== Homo sapiens Golgin subfamily A member 6-like protein 2 (GOLGA6L2) ==

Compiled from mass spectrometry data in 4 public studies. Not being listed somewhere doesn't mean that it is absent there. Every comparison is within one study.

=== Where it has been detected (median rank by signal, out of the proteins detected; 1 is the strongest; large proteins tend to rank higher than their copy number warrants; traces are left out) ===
• MUTZ-3 cells [#390 of 4200 (1 study)]
• BT-474 cells [#3300 of 4800 (1 study)]
• SEM cells [#4300 of 8100 (1 study)]

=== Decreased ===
• iPSC 201B7 vs parental dermal fibroblasts — human induced pluripotent stem cells 201B7 vs human dermal fibroblasts HDF1388 in culture — quantified only in Fibroblasts (n=3)